## dpyd Dihydropyrimidine dehydrogenase [NADP(+)] in Danio rerio

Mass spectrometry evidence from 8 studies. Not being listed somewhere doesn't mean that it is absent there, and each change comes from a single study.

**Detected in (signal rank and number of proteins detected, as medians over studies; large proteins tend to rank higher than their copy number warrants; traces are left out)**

- liver — #180 of 3000 (2 studies)
- gastrointestinal tract — #720 of 1700 (1 study)
- larva — #1000 of 3500 (2 studies, 210 to 1900)
- embryo — #1800 of 5700 (2 studies, 1600 to 1900)
- larval trunk — #3000 of 6800 (1 study)